# Human colorectal liver metastasis versus normal colon mucosa: protein changes

Liver metastases of colorectal carcinoma were compared with normal colon mucosa from the same patients. A metastasis is colon-derived cancer growing inside the liver, so the sample contains tumour cells, reactive stroma and possibly some neighbouring liver tissue. The normal side is intestinal mucosa with its goblet, enteroendocrine, immune and smooth-muscle cells.

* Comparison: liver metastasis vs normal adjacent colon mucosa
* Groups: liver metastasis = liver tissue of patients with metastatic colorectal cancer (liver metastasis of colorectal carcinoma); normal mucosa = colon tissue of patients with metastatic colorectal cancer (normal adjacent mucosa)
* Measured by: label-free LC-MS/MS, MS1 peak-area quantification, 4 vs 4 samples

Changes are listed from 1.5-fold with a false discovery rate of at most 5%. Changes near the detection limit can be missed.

Of 2854 proteins tested, 62 were higher and 145 lower in “liver metastasis” than in “normal mucosa”.

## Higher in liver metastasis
Perilipin-2 (PLIN2): 11-fold, 2/2 agree; Serpin B5 (SERPINB5): 10-fold, 3/3 agree; Adipocyte enhancer-binding protein 1 (AEBP1): 9.8-fold, 4/4 agree; Thrombospondin-1 (THBS1): 9.5-fold, 4/4 agree; Serine/arginine-rich splicing factor 3 (SRSF3): 8.9-fold, 4/4 agree; Cell adhesion molecule CEACAM5 (CEACAM5): 7.3-fold, 4/4 agree; Insulin-like growth factor-binding protein 7 (IGFBP7): 7.1-fold, 4/4 agree; Tenascin (TNC): 6.5-fold, 4/4 agree; Fibronectin (FN1): 6-fold, 4/4 agree; Protein S100-A11 (S100A11): 5.5-fold, 4/4 agree; Heat shock protein 105 kDa (HSPH1): 5.1-fold, 4/4 agree; Procollagen-lysine,2-oxoglutarate 5-dioxygenase 2 (PLOD2): 4.8-fold, 4/4 agree; Pyrroline-5-carboxylate reductase 2 (PYCR2): 4.5-fold, 4/4 agree; Small acidic protein (SMAP): 4.5-fold, 4/4 agree; Collagen alpha-2(V) chain (COL5A2): 4.2-fold, 4/4 agree; Bcl-2-like protein 1 (BCL2L1): 4.1-fold, 4/4 agree; C-type lectin domain family 11 member A (CLEC11A): 4-fold, 3/3 agree; Glutamine synthetase (GLUL): 3.8-fold, 4/4 agree; NAD(P)H dehydrogenase [quinone] 1 (NQO1): 3.7-fold, 4/4 agree; Nebulette (NEBL): 3.7-fold, 4/4 agree; Mitochondrial import receptor subunit TOM34 (TOMM34): 3.4-fold, 4/4 agree; Probable ATP-dependent RNA helicase DDX27 (DDX27): 3.3-fold, 4/4 agree; Cytochrome P450 2S1 (CYP2S1): 3.2-fold, 4/4 agree.
Insulin-like growth factor 2 mRNA-binding protein 2 (IGF2BP2): 3.2-fold, 4/4 agree; Pseudouridylate synthase 7 homolog (PUS7): 3.1-fold, 4/4 agree; Opioid growth factor receptor (OGFR): 3.1-fold, 4/4 agree; Fermitin family homolog 1 (FERMT1): 3.1-fold, 4/4 agree; LIM domain only protein 7 (LMO7): 3.1-fold, 4/4 agree; Serum paraoxonase/arylesterase 2 (PON2): 3-fold, 4/4 agree; Mitochondrial intermediate peptidase (MIPEP): 3-fold, 4/4 agree; BolA-like protein 2 (BOLA2): 3-fold, 4/4 agree; Neurolysin, mitochondrial (NLN): 2.9-fold, 4/4 agree; Tight junction protein 2 (TJP2): 2.9-fold, 4/4 agree; Exosome complex exonuclease RRP44 (DIS3): 2.8-fold, 4/4 agree; GDP-fucose protein O-fucosyltransferase 1 (POFUT1): 2.7-fold, 4/4 agree; Monofunctional C1-tetrahydrofolate synthase, mitochondrial (MTHFD1L): 2.7-fold, 4/4 agree; Heat shock protein 75 kDa, mitochondrial (TRAP1): 2.7-fold, 4/4 agree; Glycine--tRNA ligase (GARS1): 2.5-fold, 4/4 agree; Chromobox protein homolog 3 (CBX3): 2.5-fold, 4/4 agree; Ubiquitin carboxyl-terminal hydrolase isozyme L3 (UCHL3): 2.5-fold, 4/4 agree; Lysophospholipase-like protein 1 (LYPLAL1): 2.5-fold, 4/4 agree; ATP-dependent RNA helicase DDX39A (DDX39A): 2.4-fold, 4/4 agree; Cell growth-regulating nucleolar protein (LYAR): 2.4-fold, 4/4 agree; Sorbitol dehydrogenase (SORD): 2.3-fold, 4/4 agree; Inorganic pyrophosphatase (PPA1): 2.3-fold, 4/4 agree; Eukaryotic translation initiation factor 6 (EIF6): 2.3-fold, 4/4 agree.
Serine hydroxymethyltransferase, mitochondrial (SHMT2): 2.3-fold, 4/4 agree; Ribosomal RNA small subunit methyltransferase NEP1 (EMG1): 2.2-fold, 4/4 agree; Prefoldin subunit 3 (VBP1): 2.2-fold, 4/4 agree; Adipocyte plasma membrane-associated protein (APMAP): 2.2-fold, 4/4 agree; Protein SGT1 homolog (SUGT1): 2.2-fold, 4/4 agree; Anamorsin (CIAPIN1): 2.2-fold, 4/4 agree; Small nuclear ribonucleoprotein F (SNRPF): 2.2-fold, 4/4 agree; Integrin alpha-2 (ITGA2): 2.2-fold, 4/4 agree; Nucleophosmin (NPM1): 2.1-fold, 4/4 agree; Translationally-controlled tumor protein (TPT1): 2.1-fold, 4/4 agree; Mitochondrial-processing peptidase subunit alpha (PMPCA): 2.1-fold, 4/4 agree; Adenosylhomocysteinase (AHCY): 2.1-fold, 4/4 agree; Calcium load-activated calcium channel (TMCO1): 2.1-fold, 4/4 agree; RNA-binding protein Musashi homolog 2 (MSI2): 2.1-fold, 4/4 agree; Probable cysteine--tRNA ligase, mitochondrial (CARS2): 2-fold, 4/4 agree; Adenylosuccinate synthetase isozyme 2 (ADSS2): 1.9-fold, 4/4 agree.

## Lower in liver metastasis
Tryptase beta-2 (TPSB2): 140-fold, 4/4 agree; Calcium-activated chloride channel regulator 1 (CLCA1): 79-fold, 4/4 agree; Mast cell carboxypeptidase A (CPA3): 78-fold, 4/4 agree; IgGFc-binding protein (FCGBP): 55-fold, 4/4 agree; Marginal zone B- and B1-cell-specific protein (MZB1): 54-fold, 4/4 agree; Chymase (CMA1): 50-fold, 3/3 agree; Intelectin-1 (ITLN1): 44-fold, 4/4 agree; UDP-glucuronosyltransferase 2B17 (UGT2B17): 39-fold, 2/2 agree; Chromogranin-A (CHGA): 38-fold, 4/4 agree; Phosphoglucomutase-like protein 5 (PGM5): 34-fold, 4/4 agree; Carbonic anhydrase 2 (CA2): 32-fold, 4/4 agree; UDP-glucuronosyltransferase 1A10 (UGT1A10): 30-fold, 3/3 agree; Immunoglobulin J chain (JCHAIN): 26-fold, 4/4 agree; Caveolae-associated protein 2 (CAVIN2): 24-fold, 4/4 agree; Caveolin-1 (CAV1): 24-fold, 4/4 agree; UDP-glucuronosyltransferase 2A3 (UGT2A3): 22-fold, 4/4 agree; Mimecan (OGN): 22-fold, 4/4 agree; 11-beta-hydroxysteroid dehydrogenase type 2 (HSD11B2): 21-fold, 4/4 agree; Matrilin-2 (MATN2): 19-fold, 4/4 agree; Carbonic anhydrase 1 (CA1): 18-fold, 4/4 agree; Amine oxidase [copper-containing] 3 (AOC3): 18-fold, 4/4 agree; Heat shock protein beta-6 (HSPB6): 18-fold, 4/4 agree; Four and a half LIM domains protein 1 (FHL1): 16-fold, 4/4 agree; Alpha-crystallin B chain (CRYAB): 15-fold, 4/4 agree; Decorin (DCN): 15-fold, 4/4 agree; EH domain-containing protein 2 (EHD2): 14-fold, 4/4 agree; Zymogen granule membrane protein 16 (ZG16): 14-fold, 4/4 agree; Guanine nucleotide-binding protein G(o) subunit alpha (GNAO1): 14-fold, 3/3 agree.
Myosin-11 (MYH11): 13-fold, 4/4 agree; Desmin (DES): 13-fold, 4/4 agree; Methyltransferase-like protein 7A (METTL7A): 12-fold, 4/4 agree; Perilipin-4 (PLIN4): 10-fold, 3/3 agree; Fragile X messenger ribonucleoprotein 1 (FMR1): 10-fold, 4/4 agree; Sushi repeat-containing protein SRPX (SRPX): 10-fold, 4/4 agree; Coagulation factor XIII A chain (F13A1): 9.7-fold, 4/4 agree; Olfactomedin-like protein 1 (OLFML1): 9.5-fold, 4/4 agree; Sulfotransferase 1B1 (SULT1B1): 9.3-fold, 4/4 agree; Caveolae-associated protein 1 (CAVIN1): 9.1-fold, 4/4 agree; Alanine aminotransferase 1 (GPT): 9-fold, 4/4 agree; Normal mucosa of esophagus-specific gene 1 protein (NMES1): 8.9-fold, 4/4 agree; Peripherin (PRPH): 8.8-fold, 4/4 agree; Protein-arginine deiminase type-2 (PADI2): 8.7-fold, 4/4 agree; Neural cell adhesion molecule 1 (NCAM1): 8.6-fold, 4/4 agree; Tenascin-X (TNXB): 8.6-fold, 4/4 agree; Tissue alpha-L-fucosidase (FUCA1): 8.5-fold, 4/4 agree; Sorbin and SH3 domain-containing protein 2 (SORBS2): 8.5-fold, 4/4 agree; Synaptopodin-2 (SYNPO2): 8.4-fold, 4/4 agree; Galectin-10 (CLC): 8.4-fold, 3/3 agree; Caveolae-associated protein 3 (CAVIN3): 8.4-fold, 4/4 agree; Extracellular superoxide dismutase [Cu-Zn] (SOD3): 8.3-fold, 4/4 agree; Eosinophil peroxidase (EPX): 8.2-fold, 4/4 agree; Carbonic anhydrase 12 (CA12): 7.9-fold, 4/4 agree; Protein FAM3D (FAM3D): 7.8-fold, 4/4 agree; Fatty acid-binding protein, adipocyte (FABP4): 7.8-fold, 4/4 agree; NXPE family member 1 (NXPE1): 7.7-fold, 2/2 agree; Eosinophil cationic protein (RNASE3): 7.3-fold, 4/4 agree.
Methanethiol oxidase (SELENBP1): 7.3-fold, 4/4 agree; Laminin subunit beta-2 (LAMB2): 7.2-fold, 4/4 agree; Aldo-keto reductase family 1 member B10 (AKR1B10): 7.2-fold, 4/4 agree; Filamin-C (FLNC): 6.8-fold, 4/4 agree; Stabilin-1 (STAB1): 6.8-fold, 4/4 agree; Golgi-associated plant pathogenesis-related protein 1 (GLIPR2): 6.7-fold, 4/4 agree; Band 4.1-like protein 3 (EPB41L3): 6.5-fold, 4/4 agree; Chymotrypsin-like elastase family member 2A (CELA2A): 6.5-fold, 4/4 agree; Dystrophin (DMD): 6.3-fold, 4/4 agree; Signal peptidase complex catalytic subunit SEC11C (SEC11C): 6.1-fold, 4/4 agree; Bone marrow proteoglycan (PRG2): 5.9-fold, 3/3 agree; KN motif and ankyrin repeat domain-containing protein 2 (KANK2): 5.9-fold, 4/4 agree; von Willebrand factor (VWF): 5.7-fold, 4/4 agree; Adenosylhomocysteinase 3 (AHCYL2): 5.6-fold, 4/4 agree; Nucleoside diphosphate phosphatase ENTPD5 (ENTPD5): 5.6-fold, 4/4 agree; Myosin light chain kinase, smooth muscle (MYLK): 5.6-fold, 4/4 agree; cAMP-dependent protein kinase type II-beta regulatory subunit (PRKAR2B): 5.6-fold, 3/3 agree; Myosin regulatory light polypeptide 9 (MYL9): 5.4-fold, 4/4 agree; Smoothelin (SMTN): 5.4-fold, 4/4 agree; Calponin-1 (CNN1): 5.3-fold, 4/4 agree; Unconventional myosin-Ia (MYO1A): 5.2-fold, 4/4 agree; Spondin-1 (SPON1): 5.1-fold, 4/4 agree; Pro-interleukin-16 (IL16): 5-fold, 3/3 agree; Macrophage mannose receptor 1 (MRC1): 4.9-fold, 4/4 agree; Cell surface glycoprotein MUC18 (MCAM): 4.9-fold, 4/4 agree; Leiomodin-1 (LMOD1): 4.9-fold, 4/4 agree; Chloride anion exchanger (SLC26A3): 4.7-fold, 4/4 agree; BTB/POZ domain-containing protein KCTD12 (KCTD12): 4.6-fold, 4/4 agree.
Estradiol 17-beta-dehydrogenase 11 (HSD17B11): 4.5-fold, 4/4 agree; D-glutamate cyclase, mitochondrial (DGLUCY): 4.5-fold, 4/4 agree; Beta-2-syntrophin (SNTB2): 4.4-fold, 4/4 agree; Sorbin and SH3 domain-containing protein 1 (SORBS1): 4.4-fold, 4/4 agree; Transient receptor potential cation channel subfamily M member 4 (TRPM4): 4.3-fold, 4/4 agree; Secretory carrier-associated membrane protein 2 (SCAMP2): 4.3-fold, 4/4 agree; Succinyl-CoA:3-ketoacid coenzyme A transferase 1, mitochondrial (OXCT1): 4.2-fold, 4/4 agree; Programmed cell death protein 4 (PDCD4): 4.2-fold, 4/4 agree; Metal transporter CNNM4 (CNNM4): 4.1-fold, 4/4 agree; Collagen alpha-1(XV) chain (COL15A1): 3.8-fold, 4/4 agree; Legumain (LGMN): 3.7-fold, 4/4 agree; Myeloid-associated differentiation marker (MYADM): 3.7-fold, 4/4 agree; Synemin (SYNM): 3.6-fold, 4/4 agree; 1-phosphatidylinositol 4,5-bisphosphate phosphodiesterase gamma-2 (PLCG2): 3.5-fold, 4/4 agree; A-kinase anchor protein 12 (AKAP12): 3.4-fold, 4/4 agree; Neuroblast differentiation-associated protein AHNAK (AHNAK): 3.4-fold, 4/4 agree; ADP-ribosylation factor 4 (ARF4): 3.3-fold, 4/4 agree; cAMP-dependent protein kinase catalytic subunit beta (PRKACB): 3.3-fold, 4/4 agree; Engulfment and cell motility protein 1 (ELMO1): 3.3-fold, 4/4 agree; Bifunctional 3'-phosphoadenosine 5'-phosphosulfate synthase 2 (PAPSS2): 3.3-fold, 4/4 agree; Zinc finger ZZ-type and EF-hand domain-containing protein 1 (ZZEF1): 3.2-fold, 4/4 agree; Sodium/potassium-transporting ATPase subunit alpha-1 (ATP1A1): 3.2-fold, 4/4 agree; Utrophin (UTRN): 3.1-fold, 4/4 agree; Glutathione S-transferase Mu 3 (GSTM3): 3.1-fold, 4/4 agree; Arylsulfatase A (ARSA): 3.1-fold, 4/4 agree; Lipoma-preferred partner (LPP): 3.1-fold, 4/4 agree; Receptor-type tyrosine-protein phosphatase C (PTPRC): 3.1-fold, 4/4 agree; Guanine nucleotide-binding protein subunit alpha-13 (GNA13): 2.9-fold, 4/4 agree.
Thioredoxin domain-containing protein 5 (TXNDC5): 2.9-fold, 4/4 agree; Unconventional myosin-Ic (MYO1C): 2.9-fold, 4/4 agree; Ubiquitin carboxyl-terminal hydrolase isozyme L1 (UCHL1): 2.9-fold, 4/4 agree; NADH dehydrogenase [ubiquinone] 1 beta subcomplex subunit 8, mitochondrial (NDUFB8): 2.9-fold, 4/4 agree; Histone H1.10 (H1-10): 2.9-fold, 4/4 agree; Filamin-A (FLNA): 2.8-fold, 4/4 agree; N-acetylgalactosaminyltransferase 7 (GALNT7): 2.7-fold, 4/4 agree; Tensin-1 (TNS1): 2.7-fold, 4/4 agree; Fermitin family homolog 2 (FERMT2): 2.7-fold, 4/4 agree; IgG receptor FcRn large subunit p51 (FCGRT): 2.7-fold, 4/4 agree; Guanine nucleotide-binding protein G(i) subunit alpha-2 (GNAI2): 2.7-fold, 4/4 agree; Nck-associated protein 1-like (NCKAP1L): 2.6-fold, 4/4 agree; Vinculin (VCL): 2.6-fold, 4/4 agree; Atlastin-3 (ATL3): 2.6-fold, 4/4 agree; Calpain-5 (CAPN5): 2.6-fold, 4/4 agree; Transforming growth factor beta-1-induced transcript 1 protein (TGFB1I1): 2.6-fold, 4/4 agree; Gamma-adducin (ADD3): 2.6-fold, 4/4 agree; AP-2 complex subunit alpha-2 (AP2A2): 2.5-fold, 4/4 agree; NADH dehydrogenase [ubiquinone] 1 alpha subcomplex subunit 10, mitochondrial (NDUFA10): 2.5-fold, 4/4 agree; Tropomyosin beta chain (TPM2): 2.5-fold, 4/4 agree; NADH dehydrogenase [ubiquinone] flavoprotein 1, mitochondrial (NDUFV1): 2.5-fold, 4/4 agree; Aldo-keto reductase family 1 member B1 (AKR1B1): 2.4-fold, 4/4 agree; Alpha-parvin (PARVA): 2.4-fold, 4/4 agree; PRA1 family protein 3 (ARL6IP5): 2.3-fold, 4/4 agree; Mannose-1-phosphate guanylyltransferase catalytic subunit beta (GMPPB): 2.3-fold, 4/4 agree; Mannose-6-phosphate isomerase (MPI): 2.3-fold, 4/4 agree; ADP-ribosylation factor 5 (ARF5): 2.2-fold, 4/4 agree; PDZ and LIM domain protein 7 (PDLIM7): 2.2-fold, 4/4 agree.
Annexin A1 (ANXA1): 2.1-fold, 4/4 agree; Transcription elongation factor A protein 3 (TCEA3): 2-fold, 4/4 agree; Plexin-B2 (PLXNB2): 2-fold, 4/4 agree; Repressor of yield of DENV protein (RYDEN): 1.9-fold, 4/4 agree; NADH dehydrogenase [ubiquinone] 1 alpha subcomplex subunit 13 (NDUFA13): 1.8-fold, 4/4 agree.

The metastases have more of the carcinoma marker CEACAM5, the splicing factor SRSF3 and extracellular-matrix proteins of a reactive stroma (TNC, FN1, THBS1, COL5A2, PLOD2). Hepatocyte enzymes such as glutamine synthetase are probably carried over from surrounding liver and do not show tumour biology. The lower side is dominated by mucosal goblet-cell, mast-cell, plasma-cell and smooth-muscle proteins that are not detected in, or are much scarcer in, liver lesions.